Human MDA-MB-231 breast cancer cells after 7 days of palbociclib versus DMSO, in serum-containing medium (1 to 184 of 4424)

Palbociclib is a selective CDK4/6 inhibitor. It prevents phosphorylation of the retinoblastoma protein and so halts the G1-to-S transition, and with prolonged exposure it can induce a senescence-like state. MDA-MB-231 triple-negative breast cancer cells were treated with 1 µM palbociclib or DMSO vehicle for 7 days in serum-containing medium, then lysed for whole-cell proteomics.

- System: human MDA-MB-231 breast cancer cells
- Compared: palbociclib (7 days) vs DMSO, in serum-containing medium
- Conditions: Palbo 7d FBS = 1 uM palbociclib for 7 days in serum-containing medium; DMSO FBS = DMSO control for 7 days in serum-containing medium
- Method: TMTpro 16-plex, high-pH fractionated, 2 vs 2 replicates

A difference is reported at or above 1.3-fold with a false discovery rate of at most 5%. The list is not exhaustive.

Of 7655 proteins tested, 2052 were higher and 2372 lower in “Palbo 7d FBS” than in “DMSO FBS”.

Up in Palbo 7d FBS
- Intercellular adhesion molecule 1 (ICAM1) [P05362]  7.8-fold, 2/2 agree
- Normal mucosa of esophagus-specific gene 1 protein (NMES1) [Q9C002]  7.2-fold, 2/2 agree
- Carboxypeptidase A4 (CPA4) [Q9UI42]  7-fold, 2/2 agree
- DENN domain-containing protein 5A (DENND5A) [Q6IQ26]  7-fold, 2/2 agree
- V-type immunoglobulin domain-containing suppressor of T-cell activation (VSIR) [Q9H7M9]  6.8-fold, 2/2 agree
- Interleukin-1 beta (IL1B) [P01584]  6.8-fold, 2/2 agree
- Glucose-6-phosphate exchanger SLC37A2 (SLC37A2) [Q8TED4]  6.3-fold, 2/2 agree
- HLA class II histocompatibility antigen, DR alpha chain (HLA-DRA) [P01903]  6.1-fold, 2/2 agree
- Interferon-induced protein with tetratricopeptide repeats 2 (IFIT2) [P09913]  6-fold, 2/2 agree
- Lactadherin (MFGE8) [Q08431]  5.6-fold, 2/2 agree
- Tissue-type plasminogen activator (PLAT) [P00750]  5.6-fold, 2/2 agree
- Syndecan-3 (SDC3) [O75056]  5.3-fold, 2/2 agree
- Growth-regulated alpha protein (CXCL1) [P09341]  5.3-fold, 2/2 agree
- Anterior gradient protein 2 homolog (AGR2) [O95994]  5.2-fold, 2/2 agree
- Tumor-associated calcium signal transducer 2 (TACSTD2) [P09758]  5.2-fold, 2/2 agree
- Complement C4-A (C4A) [P0C0L4]  5-fold, 2/2 agree
- HLA class II histocompatibility antigen, DRB1 beta chain (HLA-DRB1) [P01911]  5-fold, 2/2 agree
- HLA class II histocompatibility antigen, DM beta chain (HLA-DMB) [P28068]  4.8-fold, 2/2 agree
- Synaptotagmin-1 (SYT1) [P21579]  4.7-fold, 2/2 agree
- Protein-glutamine gamma-glutamyltransferase 2 (TGM2) [P21980]  4.7-fold, 2/2 agree
- Protein lifeguard 3 (TMBIM1) [Q969X1]  4.7-fold, 2/2 agree
- Guanine nucleotide-binding protein G(I)/G(S)/G(T) subunit beta-3 (GNB3) [P16520]  4.6-fold, 2/2 agree
- Adhesion G protein-coupled receptor F5 (ADGRF5) [Q8IZF2]  4.4-fold, 2/2 agree
- Prostaglandin E synthase (PTGES) [O14684]  4.3-fold, 2/2 agree
- Ganglioside GM2 activator (GM2A) [P17900]  4.3-fold, 2/2 agree
- Growth arrest-specific protein 6 (GAS6) [Q14393]  4.2-fold, 2/2 agree
- Forkhead box protein N3 (FOXN3) [O00409]  4.2-fold, 2/2 agree
- Interstitial collagenase (MMP1) [P03956]  4.2-fold, 2/2 agree
- Sperm protein associated with the nucleus on the X chromosome B1 (SPANXB1) [Q9NS25]  4.2-fold, 2/2 agree
- Sarcosine dehydrogenase, mitochondrial (SARDH) [Q9UL12]  4.1-fold, 2/2 agree
- Folate receptor alpha (FOLR1) [P15328]  4.1-fold, 2/2 agree
- Lysosomal acid lipase/cholesteryl ester hydrolase (LIPA) [P38571]  4.1-fold, 2/2 agree
- SLAM family member 7 (SLAMF7) [Q9NQ25]  4.1-fold, 2/2 agree
- Alkaline phosphatase, placental type (ALPP) [P05187]  4.1-fold, 2/2 agree
- Glia-derived nexin (SERPINE2) [P07093]  4.1-fold, 2/2 agree
- Major vault protein (MVP) [Q14764]  4-fold, 2/2 agree
- Thrombomodulin (THBD) [P07204]  3.9-fold, 2/2 agree
- Netrin-4 (NTN4) [Q9HB63]  3.9-fold, 2/2 agree
- Acetyl-coenzyme A synthetase, cytoplasmic (ACSS2) [Q9NR19]  3.9-fold, 2/2 agree
- Calcium-binding and coiled-coil domain-containing protein 1 (CALCOCO1) [Q9P1Z2]  3.9-fold, 2/2 agree
- Sciellin (SCEL) [O95171]  3.9-fold, 2/2 agree
- Interferon-induced protein with tetratricopeptide repeats 3 (IFIT3) [O14879]  3.8-fold, 2/2 agree
- NEDD4 family-interacting protein 2 (NDFIP2) [Q9NV92]  3.8-fold, 2/2 agree
- GDP-fucose protein O-fucosyltransferase 2 (POFUT2) [Q9Y2G5]  3.8-fold, 2/2 agree
- Low-density lipoprotein receptor-related protein 10 (LRP10) [Q7Z4F1]  3.7-fold, 2/2 agree
- Protein NDRG1 (NDRG1) [Q92597]  3.7-fold, 2/2 agree
- Integral membrane protein 2B (ITM2B) [Q9Y287]  3.7-fold, 2/2 agree
- Pre-B-cell leukemia transcription factor-interacting protein 1 (PBXIP1) [Q96AQ6]  3.7-fold, 2/2 agree
- Cystatin-SN (CST1) [P01037]  3.7-fold, 2/2 agree
- Chloride intracellular channel protein 3 (CLIC3) [O95833]  3.7-fold, 2/2 agree
- Stimulator of interferon genes protein (STING1) [Q86WV6]  3.6-fold, 2/2 agree
- Phosphatidate phosphatase LPIN1 (LPIN1) [Q14693]  3.6-fold, 2/2 agree
- HLA class II histocompatibility antigen, DP alpha 1 chain (HLA-DPA1) [P20036]  3.6-fold, 2/2 agree
- Epithelial discoidin domain-containing receptor 1 (DDR1) [Q08345]  3.6-fold, 2/2 agree
- Solute carrier family 2, facilitated glucose transporter member 6 (SLC2A6) [Q9UGQ3]  3.6-fold, 2/2 agree
- P2X purinoceptor 4 (P2RX4) [Q99571]  3.6-fold, 2/2 agree
- Sialin (SLC17A5) [Q9NRA2]  3.5-fold, 2/2 agree
- Nicotinamide N-methyltransferase (NNMT) [P40261]  3.5-fold, 2/2 agree
- Interferon gamma receptor 1 (IFNGR1) [P15260]  3.5-fold, 2/2 agree
- Optineurin (OPTN) [Q96CV9]  3.5-fold, 2/2 agree
- Proepiregulin (EREG) [O14944]  3.5-fold, 2/2 agree
- 5'-3' exonuclease PLD3 (PLD3) [Q8IV08]  3.5-fold, 2/2 agree
- Macrophage colony-stimulating factor 1 (CSF1) [P09603]  3.4-fold, 2/2 agree
- Galectin-9C (LGALS9C) [Q6DKI2]  3.4-fold, 2/2 agree
- Phospholipid scramblase 4 (PLSCR4) [Q9NRQ2]  3.4-fold, 2/2 agree
- Procollagen-lysine,2-oxoglutarate 5-dioxygenase 2 (PLOD2) [O00469]  3.4-fold, 2/2 agree
- Keratin, type II cytoskeletal 8 (KRT8) [P05787]  3.4-fold, 2/2 agree
- Mesothelin (MSLN) [Q13421]  3.4-fold, 2/2 agree
- Keratin, type I cytoskeletal 19 (KRT19) [P08727]  3.4-fold, 2/2 agree
- Junction plakoglobin (JUP) [P14923]  3.4-fold, 2/2 agree
- Serine incorporator 1 (SERINC1) [Q9NRX5]  3.4-fold, 2/2 agree
- Oncostatin-M-specific receptor subunit beta (OSMR) [Q99650]  3.3-fold, 2/2 agree
- Metalloproteinase inhibitor 3 (TIMP3) [P35625]  3.3-fold, 2/2 agree
- Superoxide dismutase [Mn], mitochondrial (SOD2) [P04179]  3.3-fold, 2/2 agree
- Low-density lipoprotein receptor (LDLR) [P01130]  3.3-fold, 2/2 agree
- Atlastin-1 (ATL1) [Q8WXF7]  3.3-fold, 2/2 agree
- V-set and transmembrane domain-containing protein 2-like protein (VSTM2L) [Q96N03]  3.3-fold, 2/2 agree
- Tumor necrosis factor ligand superfamily member 15 (TNFSF15) [O95150]  3.3-fold, 2/2 agree
- Medium-chain acyl-CoA ligase ACSF2, mitochondrial (ACSF2) [Q96CM8]  3.3-fold, 2/2 agree
- Keratin, type I cytoskeletal 18 (KRT18) [P05783]  3.3-fold, 2/2 agree
- Choline transporter-like protein 2 (SLC44A2) [Q8IWA5]  3.3-fold, 2/2 agree
- Serine incorporator 3 (SERINC3) [Q13530]  3.3-fold, 2/2 agree
- Receptor expression-enhancing protein 3 (REEP3) [Q6NUK4]  3.3-fold, 2/2 agree
- Thrombospondin-1 (THBS1) [P07996]  3.2-fold, 2/2 agree
- Vitamin K-dependent protein S (PROS1) [P07225]  3.2-fold, 2/2 agree
- Claudin-1 (CLDN1) [O95832]  3.2-fold, 2/2 agree
- TGF-beta receptor type-2 (TGFBR2) [P37173]  3.2-fold, 2/2 agree
- Fibronectin (FN1) [P02751]  3.2-fold, 2/2 agree
- Syndecan-4 (SDC4) [P31431]  3.2-fold, 2/2 agree
- NEDD4 family-interacting protein 1 (NDFIP1) [Q9BT67]  3.2-fold, 2/2 agree
- Transmembrane protein 59 (TMEM59) [Q9BXS4]  3.2-fold, 2/2 agree
- Apolipoprotein L2 (APOL2) [Q9BQE5]  3.2-fold, 2/2 agree

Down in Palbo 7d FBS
- Histone H1.2 (H1-2) [P16403]  12-fold, 2/2 agree
- Deoxyuridine 5'-triphosphate nucleotidohydrolase, mitochondrial (DUT) [P33316]  8.3-fold, 2/2 agree
- ATPase family AAA domain-containing protein 2 (ATAD2) [Q6PL18]  8-fold, 2/2 agree
- Histone H1.4 (H1-4) [P10412]  6.9-fold, 2/2 agree
- WD repeat-containing protein 76 (WDR76) [Q9H967]  6.8-fold, 2/2 agree
- PCNA-associated factor (PCLAF) [Q15004]  6.4-fold, 2/2 agree
- HIRA-interacting protein 3 (HIRIP3) [Q9BW71]  6.4-fold, 2/2 agree
- Geminin (GMNN) [O75496]  6-fold, 2/2 agree
- Lymphoid-specific helicase (HELLS) [Q9NRZ9]  5.9-fold, 2/2 agree
- DNA topoisomerase 2-alpha (TOP2A) [P11388]  5.9-fold, 2/2 agree
- Cell division cycle protein 20 homolog (CDC20) [Q12834]  5.6-fold, 2/2 agree
- Proliferation marker protein Ki-67 (MKI67) [P46013]  5.5-fold, 2/2 agree
- Small kinetochore-associated protein (KNSTRN) [Q9Y448]  5.5-fold, 2/2 agree
- E3 ubiquitin-protein ligase RAD18 (RAD18) [Q9NS91]  5.3-fold, 2/2 agree
- Securin (PTTG1) [O95997]  5.2-fold, 2/2 agree
- Arginase-2, mitochondrial (ARG2) [P78540]  5.2-fold, 2/2 agree
- Histone H3.3 (H3-3A) [P84243]  5.2-fold, 2/2 agree
- Dihydrofolate reductase (DHFR) [P00374]  5.1-fold, 2/2 agree
- Protein EVI2A (EVI2A) [P22794]  5.1-fold, 2/2 agree
- Thymidylate synthase (TYMS) [P04818]  5.1-fold, 2/2 agree
- Histone H3-7 (H3-7) [Q5TEC6]  4.9-fold, 2/2 agree
- ATPase family AAA domain-containing protein 5 (ATAD5) [Q96QE3]  4.9-fold, 2/2 agree
- Protein shisa-2 homolog (SHISA2) [Q6UWI4]  4.9-fold, 2/2 agree
- Ubiquitin-conjugating enzyme E2 T (UBE2T) [Q9NPD8]  4.8-fold, 2/2 agree
- Interferon-related developmental regulator 1 (IFRD1) [O00458]  4.7-fold, 2/2 agree
- High mobility group protein B2 (HMGB2) [P26583]  4.7-fold, 2/2 agree
- Lymphokine-activated killer T-cell-originated protein kinase (PBK) [Q96KB5]  4.7-fold, 2/2 agree
- DNA oxidative demethylase ALKBH2 (ALKBH2) [Q6NS38]  4.6-fold, 2/2 agree
- Protein Mis18-alpha (MIS18A) [Q9NYP9]  4.6-fold, 2/2 agree
- Zinc finger protein OZF (ZNF146) [Q15072]  4.6-fold, 2/2 agree
- Histone H1.0 (H1-0) [P07305]  4.6-fold, 2/2 agree
- Cell division cycle-associated protein 3 (CDCA3) [Q99618]  4.6-fold, 2/2 agree
- Ribosomal protein eL22-like (RPL22L1) [Q6P5R6]  4.6-fold, 2/2 agree
- Inhibitor of growth protein 5 (ING5) [Q8WYH8]  4.5-fold, 2/2 agree
- DNA primase small subunit (PRIM1) [P49642]  4.5-fold, 2/2 agree
- Zinc finger CCCH domain-containing protein 8 (ZC3H8) [Q8N5P1]  4.4-fold, 2/2 agree
- DNA (cytosine-5)-methyltransferase 1 (DNMT1) [P26358]  4.4-fold, 2/2 agree
- Serine/threonine-protein kinase haspin (HASPIN) [Q8TF76]  4.4-fold, 2/2 agree
- Ubiquitin-conjugating enzyme E2 S (UBE2S) [Q16763]  4.3-fold, 2/2 agree
- Histone H2A.V (H2AZ2) [Q71UI9]  4.3-fold, 2/2 agree
- Cell division control protein 45 homolog (CDC45) [O75419]  4.3-fold, 2/2 agree
- Uridine-cytidine kinase 2 (UCK2) [Q9BZX2]  4.3-fold, 2/2 agree
- Histone H1.10 (H1-10) [Q92522]  4.3-fold, 2/2 agree
- Kinesin-like protein KIF11 (KIF11) [P52732]  4.3-fold, 2/2 agree
- DNA endonuclease RBBP8 (RBBP8) [Q99708]  4.2-fold, 2/2 agree
- Ribonucleoside-diphosphate reductase subunit M2 (RRM2) [P31350]  4.2-fold, 2/2 agree
- Histone H2B type 1-M (H2BC14) [Q99879]  4.2-fold, 2/2 agree
- Serine/arginine-rich splicing factor 8 (SRSF8) [Q9BRL6]  4.2-fold, 2/2 agree
- Lamina-associated polypeptide 2, isoform alpha (TMPO) [P42166]  4.2-fold, 2/2 agree
- Spindle and kinetochore-associated protein 3 (SKA3) [Q8IX90]  4-fold, 2/2 agree
- S-phase kinase-associated protein 2 (SKP2) [Q13309]  4-fold, 2/2 agree
- Histone H4 (H4C1) [P62805]  4-fold, 2/2 agree
- Borealin (CDCA8) [Q53HL2]  4-fold, 2/2 agree
- Transcriptional enhancer factor TEF-3 (TEAD4) [Q15561]  4-fold, 2/2 agree
- Centromere protein U (CENPU) [Q71F23]  3.9-fold, 2/2 agree
- Nucleolar and spindle-associated protein 1 (NUSAP1) [Q9BXS6]  3.9-fold, 2/2 agree
- Kinetochore protein Spc24 (SPC24) [Q8NBT2]  3.9-fold, 2/2 agree
- Protein SSX1 (SSX1) [Q16384]  3.9-fold, 2/2 agree
- RRP15-like protein (RRP15) [Q9Y3B9]  3.9-fold, 2/2 agree
- CGG triplet repeat-binding protein 1 (CGGBP1) [Q9UFW8]  3.8-fold, 2/2 agree
- Ribonucleoside-diphosphate reductase large subunit (RRM1) [P23921]  3.8-fold, 2/2 agree
- Anillin (ANLN) [Q9NQW6]  3.8-fold, 2/2 agree
- Kinetochore protein NDC80 homolog (NDC80) [O14777]  3.8-fold, 2/2 agree
- Nuclear autoantigenic sperm protein (NASP) [P49321]  3.8-fold, 2/2 agree
- PWWP domain-containing protein 2A (PWWP2A) [Q96N64]  3.8-fold, 2/2 agree
- E3 ubiquitin-protein ligase RNF138 (RNF138) [Q8WVD3]  3.8-fold, 2/2 agree
- Nucleolar RNA helicase 2 (DDX21) [Q9NR30]  3.7-fold, 2/2 agree
- DnaJ homolog subfamily C member 9 (DNAJC9) [Q8WXX5]  3.7-fold, 2/2 agree
- Zinc finger protein 22 (ZNF22) [P17026]  3.7-fold, 2/2 agree
- Targeting protein for Xklp2 (TPX2) [Q9ULW0]  3.7-fold, 2/2 agree
- Serine protease FAM111B (FAM111B) [Q6SJ93]  3.6-fold, 2/2 agree
- Thymidine kinase, cytosolic (TK1) [P04183]  3.6-fold, 2/2 agree
- Dimethyladenosine transferase (DIMT1) [Q9UNQ2]  3.6-fold, 2/2 agree
- Chromosome-associated kinesin KIF4A (KIF4A) [O95239]  3.6-fold, 2/2 agree
- Kinetochore protein Spc25 (SPC25) [Q9HBM1]  3.6-fold, 2/2 agree
- Nuclear transcription factor Y subunit beta (NFYB) [P25208]  3.6-fold, 2/2 agree
- Exonuclease 1 (EXO1) [Q9UQ84]  3.6-fold, 2/2 agree
- Baculoviral IAP repeat-containing protein 5 (BIRC5) [O15392]  3.6-fold, 2/2 agree
- Cell division cycle-associated 7-like protein (CDCA7L) [Q96GN5]  3.5-fold, 2/2 agree
- Histone-lysine N-methyltransferase NSD2 (NSD2) [O96028]  3.5-fold, 2/2 agree
- G patch domain-containing protein 4 (GPATCH4) [Q5T3I0]  3.5-fold, 2/2 agree
- Cyclic AMP-dependent transcription factor ATF-1 (ATF1) [P18846]  3.5-fold, 2/2 agree
- Kinesin-like protein KIF2C (KIF2C) [Q99661]  3.5-fold, 2/2 agree
- Histone-lysine N-methyltransferase EZH2 (EZH2) [Q15910]  3.5-fold, 2/2 agree
- G2/mitotic-specific cyclin-B1 (CCNB1) [P14635]  3.5-fold, 2/2 agree
- Putative histone H2B type 2-C (H2BC20P) [Q6DN03]  3.5-fold, 2/2 agree
- Uncharacterized protein NKAPD1 (NKAPD1) [Q6ZUT1]  3.5-fold, 2/2 agree
- U3 small nucleolar RNA-associated protein 14 homolog A (UTP14A) [Q9BVJ6]  3.4-fold, 2/2 agree
- Prothymosin alpha (PTMA) [P06454]  3.4-fold, 2/2 agree
- Protein CMSS1 (CMSS1) [Q9BQ75]  3.4-fold, 2/2 agree
- Claspin (CLSPN) [Q9HAW4]  3.4-fold, 2/2 agree
- Aurora kinase B (AURKB) [Q96GD4]  3.4-fold, 2/2 agree

The decreases centre on DNA replication and nucleotide synthesis (DHFR, TYMS, DUT, PCLAF, geminin), on mitosis (TOP2A, CDC20, securin, Ki-67) and on linker and replication-coupled histones, as expected when cycling stops. The increases include inflammatory and senescence-associated secretory factors such as IL-1β, CXCL1, MMP1 and PLAT. MHC class II chains, ICAM1 and TROP2 also rise.